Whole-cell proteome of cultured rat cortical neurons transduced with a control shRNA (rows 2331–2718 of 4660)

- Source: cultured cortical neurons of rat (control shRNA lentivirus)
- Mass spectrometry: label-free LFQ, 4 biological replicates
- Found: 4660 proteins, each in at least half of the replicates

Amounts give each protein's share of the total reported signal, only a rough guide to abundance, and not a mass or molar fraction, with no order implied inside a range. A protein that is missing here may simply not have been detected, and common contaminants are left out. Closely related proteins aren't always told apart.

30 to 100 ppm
- A0A0G2K9D7
- Acp2, Lysosomal acid phosphatase
- Actr3b, Actin related protein 3B
- Adam10, Disintegrin and metalloproteinase domain-containing protein 10
- Adissp, Adipose-secreted signaling protein
- Agpat3, 1-acylglycerol-3-phosphate O-acyltransferase 3
- Ahnak, AHNAK nucleoprotein
- Anapc2, Anaphase-promoting complex subunit 2
- Ap3m1, AP-3 complex subunit mu-1
- Apeh, Acylamino-acid-releasing enzyme
- Aplp1, Amyloid beta precursor like protein 1
- Arf6, ADP-ribosylation factor 6
- Arfgap3, ADP-ribosylation factor GTPase-activating protein 3
- Arfgef2, Brefeldin A-inhibited guanine nucleotide-exchange protein 2
- Arl15, ADP-ribosylation factor-like protein 15
- Arpp19, cAMP-regulated phosphoprotein 19
- Atg16l1, Autophagy-related protein 16-1
- Baz1b
- Bid, BH3-interacting domain death agonist
- Btf3, Transcription factor BTF3
- Capn5, Calpain-5
- Cc2d1a, Coiled-coil and C2 domain-containing protein 1A
- Cd99l2, CD99 antigen-like protein 2
- Cdipt, CDP-diacylglycerol--inositol 3-phosphatidyltransferase
- Cdk11b, Cyclin-dependent kinase 11B
- Celf6, CUGBP, Elav-like family member 6
- Cfap36, Cilia- and flagella-associated protein 36
- Champ1
- Chd2, Chromodomain helicase DNA binding protein 2
- Chid1, Chitinase domain-containing protein 1
- Chmp2a
- Clip3, CAP-GLY domain containing linker protein 3
- Cmip, C-Maf-inducing protein
- Cnot9, CCR4-NOT transcription complex subunit 9
- Cnpy3, Protein canopy homolog 3
- Commd9, COMM domain containing 9
- Cops7b, COP9 signalosome subunit 7B
- Cox7a2l, Cytochrome c oxidase subunit 7A2-like, mitochondrial
- Cplx1, Complexin-1
- Cpne1, Copine-1
- Cpne4, Copine-4
- Cr1l, Complement component receptor 1-like protein
- Crabp1, Cellular retinoic acid-binding protein 1
- Cspg5, Chondroitin sulfate proteoglycan 5
- Cstf3, Cleavage stimulation factor subunit 3
- Ctbp2, C-terminal-binding protein 2
- Ctnnbl1, Beta-catenin-like protein 1
- Ctsa
- Cul4a, Cullin-4A
- Dab2ip, Disabled homolog 2-interacting protein
- Dad1, Dolichyl-diphosphooligosaccharide--protein glycosyltransferase subunit DAD1
- Dapk1, Death-associated protein kinase 1
- Dcakd, Dephospho-CoA kinase domain-containing protein
- Dcps, m7GpppX diphosphatase
- Dnajb4, DnaJ heat shock protein family (Hsp40) member B4
- Dnajc10, DnaJ homolog subfamily C member 10
- Dnal1, Dynein axonemal light chain 1
- Dpp8
- Dpy30, Protein dpy-30 homolog
- Ech1, Delta(3,5)-Delta(2,4)-dienoyl-CoA isomerase, mitochondrial
- Efl1, Elongation factor-like GTPase 1
- Egfr, Receptor protein-tyrosine kinase
- Eif2a, Eukaryotic translation initiation factor 2A
- Eif2b5, Translation initiation factor eIF2B subunit epsilon
- Elmod1, ELMO domain containing 1
- Emc10, ER membrane protein complex subunit 10
- Emc3, ER membrane protein complex subunit 3
- Enoph1, Enolase-phosphatase E1
- Fahd2a, Oxaloacetate tautomerase Fahd2a, mitochondrial
- Fam120c, Family with sequence similarity 120 member C
- Fbxo41, F-box protein 41
- Fdft1, Squalene synthase
- Fez1, Fasciculation and elongation protein zeta-1
- Frmd4a, FERM domain containing 4A
- Fxn, Frataxin, mitochondrial
- Gabarapl2, Gamma-aminobutyric acid receptor-associated protein-like 2
- Gabra2, Gamma-aminobutyric acid receptor subunit alpha-2
- Gatad2b, GATA zinc finger domain containing 2B
- Gbe1, 1,4-alpha-glucan branching enzyme
- Gga1, Golgi associated, gamma adaptin ear containing, ARF binding protein 1
- Gmppb
- Gnai3, Guanine nucleotide-binding protein G(i) subunit alpha-3
- Golgb1, Golgin B1
- Grm3, Metabotropic glutamate receptor 3
- Gys1, Glycogen [starch] synthase, muscle
- H4f3, H1.3 linker histone, cluster member
- Hmgcs2, Hydroxymethylglutaryl-CoA synthase, mitochondrial
- Hmox1, Heme oxygenase 1
- Itm2b, Integral membrane protein 2B
- Itm2c, Integral membrane protein 2C
- Jup, Junction plakoglobin
- Kit, Tyrosine-protein kinase receptor
- Kyat3, Kynurenine--oxoglutarate transaminase 3
- Larp4b, La ribonucleoprotein 4B
- Lgals1, Galectin-1
- Lig3, DNA ligase
- Lnpk, Endoplasmic reticulum junction formation protein lunapark
- LOC682489
- Lsm3, U6 snRNA-associated Sm-like protein LSm3
- Lsm4
- Luc7l
- Lztfl1, Leucine zipper transcription factor-like protein 1
- M0RBS7
- Map2k1, Dual specificity mitogen-activated protein kinase kinase 1
- Map9, Microtubule-associated protein 9
- Mark2, Serine/threonine-protein kinase MARK2
- Mbd3, Methyl-CpG binding domain protein 3
- Mdn1, Midasin
- Mfn2, Mitofusin-2
- Mgll, Monoglyceride lipase
- Mical3, F-actin monooxygenase
- Micu1, Calcium uptake protein 1, mitochondrial
- Mrpl43, Large ribosomal subunit protein mL43
- Mrps31, Small ribosomal subunit protein mS31
- Msra, Mitochondrial peptide methionine sulfoxide reductase
- Mtfr1l, Mitochondrial fission regulator 1-like
- Mtmr1, phosphatidylinositol-3,5-bisphosphate 3-phosphatase
- Mtmr7, Myotubularin related protein 7
- Mtmr9
- Mtss2, MTSS I-BAR domain containing 2
- Mycbp
- Mycbp2
- Nceh1, Neutral cholesterol ester hydrolase 1
- Ndel1, Nuclear distribution protein nudE-like 1
- Ndufa6, NADH dehydrogenase [ubiquinone] 1 alpha subcomplex subunit 6
- Nectin2, Nectin cell adhesion molecule 2
- Nfs1, Cysteine desulfurase
- Nfu1, NFU1 iron-sulfur cluster scaffold homolog, mitochondrial
- Ngef, Ephexin-1
- Nsdhl, Sterol-4-alpha-carboxylate 3-dehydrogenase, decarboxylating
- Nsg1, Neuronal vesicle trafficking-associated protein 1
- Nsg2, Neuronal vesicle trafficking-associated protein 2
- Nudt11, Diphosphoinositol polyphosphate phosphohydrolase 3-alpha
- Nudt21, Cleavage and polyadenylation specificity factor subunit 5
- Nup98, Nuclear pore complex protein Nup98-Nup96
- Nxf1, Nuclear RNA export factor 1
- Pabpn1, Polyadenylate-binding protein 2
- Pacsin2, Protein kinase C and casein kinase substrate in neurons 2 protein
- Pak5, Serine/threonine-protein kinase PAK 5
- Papss1, Bifunctional 3'-phosphoadenosine 5'-phosphosulfate synthase 1
- Pcna, Proliferating cell nuclear antigen
- Pcp4, Calmodulin regulator protein PCP4
- Pcyt2, Ethanolamine-phosphate cytidylyltransferase
- Pex5, Peroxisomal targeting signal 1 receptor
- Pip4p1, Type 1 phosphatidylinositol 4,5-bisphosphate 4-phosphatase
- Pir, Pirin
- Pithd1
- Pitpnm1, Membrane-associated phosphatidylinositol transfer protein 1
- Plcd1, 1-phosphatidylinositol 4,5-bisphosphate phosphodiesterase delta-1
- Plch2, Phosphoinositide phospholipase C
- Ppm1b, Protein phosphatase 1B
- Ppp2cb, Serine/threonine-protein phosphatase 2A catalytic subunit beta isoform
- Prcp, Lysosomal Pro-X carboxypeptidase
- Prickle2
- Prkaa1, 5'-AMP-activated protein kinase catalytic subunit alpha-1
- Prpf3, U4/U6 small nuclear ribonucleoprotein Prp3
- Prr36, Proline rich 36
- Prrt2, Proline-rich transmembrane protein 2
- Psmf1, Proteasome inhibitor PI31 subunit
- Ptcd3, Small ribosomal subunit protein mS39
- Ptges2, Prostaglandin E synthase 2
- Pycr1, Pyrroline-5-carboxylate reductase
- Rab33a, small monomeric GTPase
- Rab33b, small monomeric GTPase
- Rab8b, Ras-related protein Rab-8B
- Rapgef1, CRK SH3-binding GNRP
- Rb1cc1, RB1-inducible coiled-coil protein 1
- Rbm17, Splicing factor 45
- Rcc2, Protein RCC2
- Rdh14, Retinol dehydrogenase 14
- Reep2, Receptor expression-enhancing protein
- Rer1, Protein RER1
- Rexo2, Oligoribonuclease, mitochondrial
- Rgma, Repulsive guidance molecule BMP co-receptor a
- Robo1, Roundabout homolog 1
- Rpl22l2, Ribosomal protein L22-like 2
- Rps6ka3, Ribosomal protein S6 kinase
- Sar1b, Small COPII coat GTPase SAR1B
- Sart1, U4/U6.U5 tri-snRNP-associated protein 1
- Scn2a, Sodium channel protein type 2 subunit alpha
- Scyl2, SCY1-like protein 2
- Sec11c, Signal peptidase complex catalytic subunit SEC11C
- Setd3, Actin-histidine N-methyltransferase
- Sh3kbp1, SH3 domain-containing kinase-binding protein 1
- Sik3, Serine/threonine-protein kinase SIK3
- Slc39a6, Zinc transporter ZIP6
- Slc4a10, Sodium-driven chloride bicarbonate exchanger
- Slit1, Slit homolog 1 protein
- Smarcb1, SWI/SNF-related matrix-associated actin-dependent regulator of chromatin subfamily B member 1
- Snrpa, U1 small nuclear ribonucleoprotein A
- Snrpd1
- Snx5, Sorting nexin-5
- Spg11, SPG11 vesicle trafficking associated, spatacsin
- Spin1, Spindlin-1
- Src, Proto-oncogene tyrosine-protein kinase Src
- Ssr3, Translocon-associated protein subunit gamma
- Stxbp5, Syntaxin-binding protein 5
- Tbc1d17
- Tenm3, Teneurin-3
- Tes, Testin
- Timm22, Mitochondrial import inner membrane translocase subunit Tim22
- Tjp1, Tight junction protein ZO-1
- Tmeff1, Tomoregulin-1
- Trim32, E3 ubiquitin-protein ligase TRIM32
- Trim33, Tripartite motif-containing 33
- Tsnax, Translin-associated protein X
- Twf2, Twinfilin actin-binding protein 2
- Txndc9, Thioredoxin domain-containing protein 9
- Txnrd2, Thioredoxin reductase 2, mitochondrial
- U2surp, U2 snRNP-associated SURP domain containing
- Ubap2, Ubiquitin-associated protein 2
- Ube3c, Ubiquitin-protein ligase E3C
- Ubfd1, Ubiquitin domain-containing protein UBFD1
- Uchl5, Ubiquitin carboxyl-terminal hydrolase
- Ufl1, E3 UFM1-protein ligase 1
- Urod, Uroporphyrinogen decarboxylase
- Usp24, Ubiquitin carboxyl-terminal hydrolase
- Usp39, Ubiquitin carboxyl-terminal hydrolase 39
- Wbp2, WW domain-binding protein 2
- Wdfy3, WD repeat and FYVE domain-containing protein 3
- Wdr11, WD repeat domain 11
- Wdr44, WD repeat-containing protein 44
- Wdr82, WD repeat-containing protein 82
- Wrnip1, ATPase WRNIP1
- Zmpste24, CAAX prenyl protease

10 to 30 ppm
- A0A0G2K8Q8
- Acbd6, Acyl-CoA-binding domain-containing protein 6
- Adar, Double-stranded RNA-specific adenosine deaminase
- Adgrg1, Adhesion G-protein coupled receptor G1
- Adpgk, ADP-dependent glucokinase
- Ahcyl1, S-adenosylhomocysteine hydrolase-like protein 1
- Akap5, A-kinase anchor protein 5
- Anapc5, Anaphase-promoting complex subunit 5
- Arglu1, Arginine and glutamate-rich protein 1
- Arhgap32, Rho GTPase activating protein 32
- Arsb, Arylsulfatase B
- Atcay, Caytaxin
- Babam2, BRISC and BRCA1-A complex member 2
- Bcl2l1, Bcl-2-like protein 1
- Cacnb1, Voltage-dependent L-type calcium channel subunit beta-1
- Cdc16, CDC16 cell division cycle 16 homolog (S. cerevisiae)
- Cdkn1b, Cyclin-dependent kinase inhibitor 1B
- Chgb, Secretogranin-1
- Chmp5, Charged multivesicular body protein 5
- Ciao1, Probable cytosolic iron-sulfur protein assembly protein CIAO1
- Ciao2b, Cytosolic iron-sulfur assembly component 2B
- Clic1, Chloride intracellular channel protein 1
- Clptm1
- Cntnap4, Contactin associated protein family member 4
- Coq9, Ubiquinone biosynthesis protein COQ9, mitochondrial
- Cryzl1, Crystallin zeta like 1
- Cttnbp2nl, CTTNBP2 N-terminal like
- Cuta, Protein CutA
- Dap3, Small ribosomal subunit protein mS29
- Denr, Density-regulated protein
- Dhrs1, Dehydrogenase/reductase SDR family member 1
- Dis3, DIS3 homolog, exosome endoribonuclease and 3'-5' exoribonuclease
- Dmd, Dystrophin
- Dmtn, Dematin actin binding protein
- Dnajb6, DnaJ homolog subfamily B member 6
- Dnajc3, DnaJ homolog subfamily C member 3
- Dpm3, Dolichol-phosphate mannosyltransferase subunit 3
- Dpp10, Inactive dipeptidyl peptidase 10
- Elac2, Zinc phosphodiesterase ELAC protein 2
- Elfn2, Extracellular leucine-rich repeat and fibronectin type III domain containing 2
- Ephx2, Bifunctional epoxide hydrolase 2
- Epn2, Epsin-2
- Ermp1, Endoplasmic reticulum metallopeptidase 1
- Fat4, FAT atypical cadherin 4
- Fbxo7, F-box only protein 7
- Fchsd2, F-BAR and double SH3 domains protein 2
- Fech, Ferrochelatase
- Fen1, Flap endonuclease 1
- Fermt2, Fermitin family homolog 2 (Drosophila)
- Fkbp15, Peptidyl-prolyl cis-trans isomerase
- Flrt3, Leucine-rich repeat transmembrane protein FLRT3
- Fn3krp, protein-ribulosamine 3-kinase
- Galns, N-acetylgalactosamine-6-sulfatase
- Get4, Sad1 and UNC84 domain containing 1
- Glrx, Glutaredoxin-1
- Gng4, Guanine nucleotide-binding protein subunit gamma
- Gramd4, GRAM domain containing 4
- Grin1, Glutamate receptor ionotropic, NMDA 1
- Gsta4, Glutathione S-transferase alpha-4
- Gstk1, Glutathione S-transferase kappa 1
- H1-1, Histone H1.1
- Hccs, Holocytochrome c-type synthase
- Hdac4, Histone deacetylase 4
- Hdhd2, Haloacid dehalogenase-like hydrolase domain-containing protein 2
- Hm13, MCTS family member 2
- Hmg20a, High mobility group protein 20A
- Hsdl2, Hydroxysteroid dehydrogenase-like protein 2
- Hspa1b/Hspa1a, Heat shock 70 kDa protein 1B
- Kifbp, KIF-binding protein
- Lsm8
- Magoh, Protein mago nashi homolog
- Map7d2, MAP7 domain-containing protein 2
- Marchf5, E3 ubiquitin-protein ligase MARCHF5
- Mcfd2, Multiple coagulation factor deficiency protein 2 homolog
- Mcm3, DNA helicase
- Mest, Mesoderm-specific transcript homolog protein
- Mmab, Metabolism of cobalamin associated B
- Mprip, Myosin phosphatase Rho interacting protein
- Mrps16, Small ribosomal subunit protein bS16m
- Mrps35, Mitochondrial ribosomal protein S35
- Mt-atp8, ATP synthase F(0) complex subunit 8
- Mt-nd5, NADH-ubiquinone oxidoreductase chain 5
- Nadk2, NAD kinase 2, mitochondrial
- Nagk, N-acetyl-D-glucosamine kinase
- Nbas, NBAS subunit of NRZ tethering complex
- Nfib, Nuclear factor 1
- Nrp1, Neuropilin-1
- Nup133, Nuclear pore complex protein Nup133
- Pcdh7
- Pde12, 2',5'-phosphodiesterase 12
- Pde4dip, Phosphodiesterase 4D interacting protein
- Pdk3
- Pdlim4, PDZ and LIM domain protein 4
- Pi4ka, Phosphatidylinositol 4-kinase alpha
- Pik3r1, Phosphatidylinositol 3-kinase regulatory subunit alpha
- Pkn1, Serine/threonine-protein kinase N1
- Pkp4, Plakophilin 4
- Plpp3, Phospholipid phosphatase 3
- Plrg1, Pleiotropic regulator 1
- Plxnc1, Plexin-C1
- Pmpcb, Mitochondrial-processing peptidase subunit beta
- Pogz, Pogo transposable element with ZNF domain
- Polr2c, DNA-directed RNA polymerase II subunit RPB3
- Polr2i, DNA-directed RNA polymerase subunit
- Ppih, Peptidyl-prolyl cis-trans isomerase
- Prrc2a, Protein PRRC2A
- Purg, Purine-rich element binding protein G
- Rab8a, Ras-related protein Rab-8A
- Rae1, mRNA export factor
- Raf1, RAF proto-oncogene serine/threonine-protein kinase
- Ralgapa1, Ral GTPase-activating protein subunit alpha-1
- Rbfox2, RNA binding protein fox-1 homolog 2
- Rbm12, RNA-binding protein 12
- Rbm15, RNA-binding protein 15
- Rcc1, Regulator of chromosome condensation 1
- Rdh11, NADP-retinol dehydrogenase
- Rwdd1, RWD domain-containing protein 1
- Scaper, S-phase cyclin A-associated protein in the ER
- Scd1, Acyl-CoA desaturase 1
- Scrib, Protein scribble homolog
- Sec62, Translocation protein SEC62
- Sephs1, Selenide, water dikinase 1
- Serpine2, Glia-derived nexin
- Shoc2, Leucine-rich repeat protein SHOC-2
- Slc16a1, Monocarboxylate transporter 1
- Slc2a1, Solute carrier family 2, facilitated glucose transporter member 1
- Slc39a7, Zinc transporter SLC39A7
- Slmap, Sarcolemmal membrane-associated protein
- Snap29, Synaptosomal-associated protein 29
- Sorcs2, Sortilin-related VPS10 domain containing receptor 2
- Sparc, SPARC
- Sparcl1, SPARC-like protein 1
- Spast, Spastin
- Sptbn4, Spectrin, beta, non-erythrocytic 4
- Srpk1, SRSF protein kinase 1
- Ss18l1, Calcium-responsive transcription coactivator
- Ssbp1, Single-stranded DNA-binding protein, mitochondrial
- Stmn4, Stathmin-4
- Stx6, Syntaxin-6
- Stx8, Syntaxin-8
- Syngr3, Synaptogyrin 3
- Tbl2
- Tenm4, Teneurin transmembrane protein 4
- Thoc2, THO complex subunit 2
- Tmem109, Voltage-gated monoatomic cation channel TMEM109
- Tmem63b, Transmembrane protein 63B
- Tmem65, Transmembrane protein 65
- Tmx2, Thioredoxin-related transmembrane protein 2
- Tom1, Target of myb1 homolog (Chicken)
- Trim9, E3 ubiquitin-protein ligase TRIM9
- Trmt1, tRNA (guanine(26)-N(2))-dimethyltransferase
- Trmt10c, tRNA methyltransferase 10 homolog C
- Tubg1, Tubulin gamma-1 chain
- Ube4a, Ubiquitin conjugation factor E4 A
- Ubxn6, UBX domain protein 6
- Ubxn7, UBX domain-containing protein 7
- Ufc1, Ubiquitin-fold modifier-conjugating enzyme 1
- Vkorc1l1, Vitamin K epoxide reductase complex subunit 1-like protein 1
- Vps33a, Vacuolar protein sorting-associated protein 33A
- Vps35l, VPS35 endosomal protein-sorting factor-like
- Vti1a, Vesicle transport through interaction with t-SNAREs homolog 1A
- Washc2, WASH complex subunit 2
- Ythdf2, YTH domain-containing family protein